## SNRPA – U1 small nuclear ribonucleoprotein A in Homo sapiens (entries 1 to 248 of 993)

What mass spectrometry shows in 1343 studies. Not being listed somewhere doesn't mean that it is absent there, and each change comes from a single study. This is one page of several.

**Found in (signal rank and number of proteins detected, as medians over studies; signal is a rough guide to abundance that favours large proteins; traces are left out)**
* MUTZ-3 cells	#58 of 4200 (1 study)
* Mast97 cells	#120 of 8700 (1 study)
* KCNR cells	#130 of 8700 (1 study)
* MAST109 cells	#150 of 8700 (1 study)
* neurons	#230 of 5800 (1 study)
* double-positive cells	#240 of 5800 (1 study)
* telencephalic organoids	#270 of 5900 (1 study)
* 1411H cells	#180 of 2100 (1 study)
* teratoma	#230 of 3400 (1 study)
* HEK293T cells (Homo sapiens with Human immunodeficiency virus 2)	#110 of 820 (1 study)
* 143B cells	#290 of 4500 (1 study)
* neural progenitor cells	#350 of 6500 (4 studies, 240 to 500)
* iPSC-derived neural stem cells (Homo sapiens with Dengue virus)	#170 of 1500 (1 study)
* HEK293T cells (Homo sapiens with Human immunodeficiency virus 1)	#130 of 800 (1 study)
* lymphoma cell lines	#430 of 9100 (1 study)
* iPSC-derived neural stem cells	#180 of 1500 (1 study)
* iPSC-derived neural stem cells (Homo sapiens with Zika virus)	#190 of 1500 (1 study)
* prostate cancer organoids	#420 of 7100 (1 study)
* gastric cancer cell lines	#440 of 7500 (1 study)
* Merkel cell carcinoma xenograft tumor (Homo sapiens with Mus musculus)	#530 of 11000 (1 study)
* B cells	#280 of 2900 (3 studies, 180 to 1400)
* iPSC-derived astrocytes (Homo sapiens with JC polyomavirus)	#450 of 7600 (1 study)
* HEL cells	#390 of 5500 (1 study)
* BLM cells	#460 of 7700 (1 study)
* SEM cells	#470 of 8100 (1 study)
* hematopoietic stem cells	#320 of 3500 (1 study)
* NT2 cells	#420 of 6100 (2 studies, 270 to 570)
* pluripotent stem cells	#410 of 5600 (1 study)
* SK-MEL-147 cells	#490 of 8000 (1 study)
* stem cell-derived islets	#370 of 4700 (1 study)
* trophectoderm-like cells	#510 of 8600 (1 study)
* HEK293 Flp-In cells	#510 of 8400 (1 study)
* T-REx-293 cells	#490 of 7100 (2 studies, 460 to 530)
* N/TERT-1 keratinocytes	#490 of 6900 (1 study)
* imBMEP-A cells	#350 of 3500 (1 study)
* HT-29 cells	#510 of 7100 (6 studies, 400 to 1900)
* HT-1080 cells	#430 of 5000 (5 studies, 260 to 1500)
* diffuse intrinsic pontine glioma cells	#310 of 2600 (1 study)
* CD8+ CAR-T cells	#500 of 6400 (1 study)
* MDA-MB-435 cells	#290 of 2000 (1 study)
* CuFi-5 cells	#390 of 3700 (1 study)
* CD4+ CAR-T cells	#470 of 5100 (1 study)
* T-ALL cells	#450 of 4800 (2 studies, 190 to 710)
* VCaP cells	#520 of 6300 (2 studies, 420 to 620)
* SH-SY5Y cells	#560 of 7100 (16 studies, middle half 450 to 800)
* OE19 cells	#380 of 3200 (1 study)
* SK-N-BE(2) cells	#540 of 6600 (2 studies, 450 to 630)
* ChiPS4 cells	#410 of 3900 (1 study)
* RD cells	#600 of 7700 (2 studies, 330 to 860)
* differentiated neural progenitor cells	#520 of 5900 (1 study)
* Jurkat cells	#550 of 6300 (16 studies, middle half 410 to 800)
* H460 cells	#470 of 4800 (2 studies, 450 to 500)
* OV231 cells	#580 of 7200 (1 study)
* QBI-293 cells	#580 of 7000 (1 study)
* MV4-11 cells	#560 of 6300 (6 studies, 440 to 1000)
* OECM-1 cells	#580 of 6700 (1 study)
* IMR-32 cells	#400 of 3200 (1 study)
* astrocytes (Homo sapiens with Human immunodeficiency virus 1 with Severe acute respiratory syndrome coronavirus 2)	#540 of 5600 (1 study)
* A549-ACE2 cells (Homo sapiens with Severe acute respiratory syndrome-related coronavirus)	#550 of 5700 (1 study)
* HMEC-1 cells	#420 of 3300 (1 study)
* RCC4 cells	#580 of 6300 (1 study)
* A431 cells	#580 of 6200 (4 studies, 440 to 700)
* ERα-CALUX cells	#500 of 4700 (1 study)
* Flp-In 293 cells	#650 of 7700 (1 study)
* Ramos cells	#500 of 4500 (5 studies, 190 to 1200)
* OVCAR-3 cells	#640 of 7300 (3 studies, 340 to 810)
* cultured cancer cells	#690 of 8300 (1 study)
* tumor	#600 of 6200 (1 study)
* A549 cells (Homo sapiens with Influenza A virus)	#650 of 7100 (4 studies, 460 to 1100)
* kidney organoids	#480 of 3800 (2 studies, 170 to 790)
* SW1463 cells	#720 of 8600 (1 study)
* proximal tubular epithelial cells	#620 of 6400 (1 study)
* NALM-6 cells	#700 of 8100 (1 study)
* HEK293A cells	#520 of 4400 (1 study)
* HCCLM3 cells	#600 of 5800 (1 study)
* brain organoids (Homo sapiens with Oropouche virus)	#570 of 5200 (1 study)
* Hs 578T cells	#600 of 5600 (2 studies, 300 to 900)
* KM12L4a cells	#600 of 5600 (1 study)
* PLB-985 cells	#610 of 5900 (1 study)
* HK-2 cells (Homo sapiens with Severe acute respiratory syndrome coronavirus 2)	#530 of 4300 (1 study)
* KM12 cells	#600 of 5500 (2 studies, 500 to 690)
* MOLM-13 cells	#560 of 4800 (4 studies, 160 to 1400)
* iPSC-derived dopaminergic neurons	#760 of 8800 (1 study)
* A549-ACE2 cells (Homo sapiens with Severe acute respiratory syndrome coronavirus 2)	#620 of 5700 (3 studies, 540 to 1300)
* embryonic stem cells	#690 of 7100 (6 studies, 560 to 1100)
* AC16 cells	#660 of 6500 (2 studies, 580 to 730)
* OCI-AML5 cells	#630 of 5900 (1 study)
* A549-ACE2 cells	#620 of 5700 (3 studies, 480 to 1300)
* UT-7 cells	#630 of 5900 (1 study)
* A2780 cells	#650 of 6100 (4 studies, 490 to 840)
* adipose-derived stem cells	#460 of 3100 (1 study)
* umbilical cord blood	#390 of 2200 (1 study)
* SIG-M5 cells	#630 of 5800 (1 study)
* bone marrow mesenchymal stem cells	#520 of 4000 (3 studies, 520 to 1400)
* AML cells	#640 of 6000 (3 studies, 420 to 980)
* prostate tumor orthograft (Homo sapiens with Mus musculus)	#450 of 3000 (1 study)
* differentiated SH-SY5Y cells	#310 of 1300 (1 study)
* cultured adipocytes	#650 of 6000 (1 study)
* coronary artery smooth muscle cells	#540 of 4000 (1 study)
* astrocytes (Homo sapiens with Severe acute respiratory syndrome coronavirus 2)	#630 of 5600 (1 study)
* HAP1 cells	#710 of 7100 (11 studies, middle half 600 to 1000)
* HEK293 cells	#630 of 5500 (48 studies, middle half 420 to 830)
* HEL92.1.7 cells	#650 of 5800 (1 study)
* WM239A cells	#720 of 7200 (1 study)
* RERF-LC-KJ cells	#490 of 3300 (1 study)
* Huh7 xenograft tumor (Homo sapiens with Mus musculus)	#570 of 4400 (1 study)
* Ishikawa cells	#630 of 5400 (2 studies)
* HPNE cells	#610 of 4900 (1 study)
* BT-549 cells	#670 of 5900 (4 studies, 430 to 1600)
* SET-2 cells	#670 of 5900 (1 study)
* LGG275 astrocytoma cells	#640 of 5300 (1 study)
* melanoma tumor	#460 of 2700 (1 study)
* ventricular zone	#450 of 2600 (1 study)
* intermediate monocytes	#570 of 4100 (1 study)
* T cells	#540 of 3700 (7 studies, 330 to 2200)
* KG-1a cells	#690 of 6000 (1 study)
* CD3+ T cells	#500 of 3100 (1 study)
* CD4+ T cells	#640 of 5200 (4 studies, 140 to 2000)
* MM6 cells	#690 of 5900 (1 study)
* SW620 cells	#640 of 5000 (6 studies, 400 to 1100)
* NCI-H2030 cells	#680 of 5600 (2 studies, 420 to 940)
* mobilized peripheral blood CD34+ cells	#830 of 8300 (1 study)
* KBM-7 cells	#790 of 7500 (1 study)
* Huh7 cells (Homo sapiens with Dengue virus)	#390 of 1800 (1 study)
* THP-1 macrophages (Homo sapiens with Vaccinia virus)	#780 of 7200 (1 study)
* LM3 cells	#660 of 5300 (1 study)
* rectal cancer	#580 of 4000 (1 study)
* fibroblasts (Homo sapiens with Human betaherpesvirus 5)	#760 of 6900 (1 study)
* cortical plate	#470 of 2600 (1 study)
* EOL-1 cells	#710 of 5900 (1 study)
* Ewing sarcoma cells	#800 of 7300 (1 study)
* memory T cells	#690 of 5500 (1 study)
* NCI-H23 cells	#690 of 5400 (2 studies, 530 to 840)
* RH36 cells	#610 of 4300 (1 study)
* SF188 cells	#490 of 2800 (1 study)
* Huh7 cells (Homo sapiens with Zika virus)	#400 of 1800 (1 study)
* CD34+ bone marrow cells	#600 of 4100 (1 study)
* testis	#710 of 5700 (1 study)
* A375 cells	#710 of 5600 (16 studies, middle half 510 to 840)
* SK-N-SH cells (Homo sapiens with Japanese encephalitis virus)	#540 of 3200 (1 study)
* HSC-6 cells	#540 of 3200 (1 study)
* frontal lobe	#520 of 3000 (1 study)
* HSMM-C3 cells	#610 of 4100 (1 study)
* HEK293T cells	#690 of 5200 (47 studies, middle half 480 to 1000)
* A1847 cells	#640 of 4400 (1 study)
* bone marrow	#600 of 3800 (2 studies, 580 to 620)
* neural stem cells	#890 of 8400 (2 studies, 830 to 940)
* skin tumor	#780 of 6500 (1 study)
* OCI-AML2 cells	#700 of 5200 (2 studies, 580 to 830)
* A673 cells	#750 of 5900 (2 studies, 530 to 970)
* H1944 cells	#500 of 2700 (1 study)
* T24 cells	#650 of 4400 (4 studies, 260 to 1900)
* SW1990 cells	#820 of 7000 (1 study)
* SKOV3-IP1 cells	#780 of 6300 (1 study)
* peripheral blood leukemia cells	#740 of 5600 (3 studies, 670 to 870)
* Mono-Mac-6 cells	#760 of 6000 (1 study)
* SK-N-SH cells (Homo sapiens with West Nile virus)	#560 of 3200 (1 study)
* SCC13 cells	#650 of 4400 (1 study)
* 2102Ep cells	#560 of 3200 (1 study)
* LNCaP-abl cells	#430 of 1900 (1 study)
* pancreatic neuroendocrine neoplasm	#830 of 7000 (1 study)
* EBC-1 cells	#700 of 5000 (2 studies, 340 to 1100)
* DAOY cells	#770 of 5900 (2 studies, 710 to 830)
* naive B cells	#570 of 3300 (2 studies, 190 to 950)
* chronic lymphocytic leukemia cells	#620 of 3800 (3 studies, 590 to 1400)
* NLF cells	#600 of 3600 (1 study)
* B-ALL cells	#430 of 1800 (1 study)
* blastocyst	#760 of 5800 (1 study)
* SKM-1 cells	#780 of 6000 (1 study)
* induced neurons	#830 of 6700 (4 studies, 680 to 2000)
* HepG2 cells	#780 of 6000 (20 studies, middle half 580 to 1300)
* OCI-AML3 cells	#670 of 4300 (3 studies, 580 to 780)
* SK-N-BE(2) cells (Homo sapiens with Human alphaherpesvirus 3)	#760 of 5600 (1 study)
* C1R cells	#480 of 2200 (1 study)
* RS4;11 cells	#780 of 5800 (1 study)
* DKFZ-BT40 cells	#770 of 5600 (1 study)
* iPSC-derived myoblasts	#780 of 5700 (1 study)
* H4 neuroglioma cells	#600 of 3500 (1 study)
* HCC1937 cells	#660 of 4100 (1 study)
* liver sinusoidal endothelial cells	#850 of 6800 (1 study)
* Calu-3 cells (Homo sapiens with Severe acute respiratory syndrome coronavirus 2)	#890 of 7400 (4 studies, 770 to 1300)
* menstrual blood-derived mesenchymal stem cells	#370 of 1300 (1 study)
* pericytes (Homo sapiens with Human immunodeficiency virus 1 with Severe acute respiratory syndrome coronavirus 2)	#840 of 6500 (1 study)
* leukemic stem/progenitor cells	#920 of 7800 (1 study)
* tumor interstitial fluid	#490 of 2200 (1 study)
* iPSC-derived cardioids	#710 of 4600 (1 study)
* peripheral blood leukocytes	#670 of 4100 (1 study)
* SK-N-SH cells	#600 of 3300 (1 study)
* PL-21 cells	#790 of 5700 (1 study)
* SW480 cells	#840 of 6500 (9 studies, middle half 630 to 1000)
* induced pluripotent stem cells	#910 of 7500 (16 studies, middle half 670 to 1300)
* TIG-3 cells	#860 of 6700 (1 study)
* pericytes (Homo sapiens with Severe acute respiratory syndrome coronavirus 2)	#850 of 6500 (1 study)
* fibroblasts	#800 of 5700 (6 studies, 420 to 1300)
* thymus	#590 of 3100 (1 study)
* HPAF-II cells	#550 of 2700 (3 studies, 390 to 1100)
* SD-1 cells	#800 of 5700 (1 study)
* Kasumi-1 cells	#710 of 4500 (3 studies, 570 to 740)
* HD-MB03 cells	#700 of 4300 (2 studies, 480 to 930)
* MIA PaCa-2 cells	#760 of 5100 (13 studies, middle half 660 to 870)
* MO3.13 cells	#530 of 2400 (2 studies, 480 to 570)
* kidney endothelial cells	#990 of 8500 (1 study)
* SK-HEP-1 cells	#650 of 3600 (1 study)
* HFF-1 cells	#740 of 4700 (4 studies, 460 to 1000)
* NBL-S cells	#680 of 3900 (1 study)
* gastric tumor tissue immune cells	#440 of 1600 (1 study)
* HMC3 cells	#980 of 8100 (2 studies, 790 to 1200)
* valve interstitial cells	#950 of 7600 (1 study)
* endothelial colony forming cells	#1000 of 8300 (1 study)
* stem cell-derived cerebral organoids	#820 of 5600 (1 study)
* Calu-3 cells	#960 of 7400 (2 studies, 720 to 1200)
* KG-1 cells	#870 of 6000 (1 study)
* induced regulatory T cells	#660 of 3500 (1 study)
* HCT116 cells	#800 of 5100 (34 studies, middle half 680 to 1100)
* HLE-B3 cells	#760 of 4600 (1 study)
* A549 cells	#880 of 6200 (31 studies, middle half 620 to 1300)
* Huh7 cells	#930 of 6900 (13 studies, middle half 640 to 1200)
* K562 cells	#870 of 5900 (23 studies, middle half 660 to 1100)
* iPSC-derived endothelial cells	#920 of 6700 (1 study)
* U2OS cells	#780 of 4800 (20 studies, middle half 530 to 950)
* ML-2 cells	#860 of 5800 (1 study)
* WI-38 cells	#570 of 2500 (1 study)
* SUM159PT cells	#840 of 5500 (5 studies, 610 to 2200)
* 22Rv1 cells	#810 of 5100 (9 studies, middle half 510 to 920)
* oral squamous cell carcinoma	#760 of 4600 (1 study)
* H1299 cells	#970 of 7300 (3 studies, 840 to 2200)
* ME-1 cells	#860 of 5800 (1 study)
* GP2d cells	#900 of 6200 (1 study)
* RKO cells	#830 of 5200 (9 studies, middle half 700 to 980)
* mammary epithelial and breast cancer cell lines	#750 of 4300 (1 study)
* microglia	#970 of 7200 (1 study)
* iPSC-derived cardiac cells	#950 of 6800 (1 study)
* brain endothelial cells	#1100 of 8500 (1 study)
* LS1034 cells	#1000 of 7900 (1 study)
* nasal epithelium ALI culture	#750 of 4300 (1 study)
* AC16 cells (Homo sapiens with Severe acute respiratory syndrome coronavirus 2)	#760 of 4400 (1 study)
* SK-N-SH cells (Homo sapiens with Severe acute respiratory syndrome coronavirus 2)	#780 of 4600 (1 study)
* JHOC-5 cells	#950 of 6900 (2 studies, 580 to 1300)
* lung adenocarcinoma cells	#970 of 7100 (2 studies, 820 to 1100)
* peripheral blood AML blasts	#860 of 5500 (1 study)
* U937 cells	#850 of 5400 (6 studies, 550 to 1400)
* CHLA-266 cells	#610 of 2700 (1 study)
* nasal epithelium ALI culture (Homo sapiens with Severe acute respiratory syndrome coronavirus 2)	#760 of 4300 (1 study)
* KYSE-270 cells	#1100 of 8300 (1 study)
* LS180 cells	#1200 of 11000 (1 study)
* cerebral organoids	#860 of 5400 (9 studies, middle half 660 to 960)
* aortic endothelial cells	#910 of 6100 (2 studies, 620 to 1200)
* oral squamous cell carcinoma tissue	#480 of 1700 (1 study)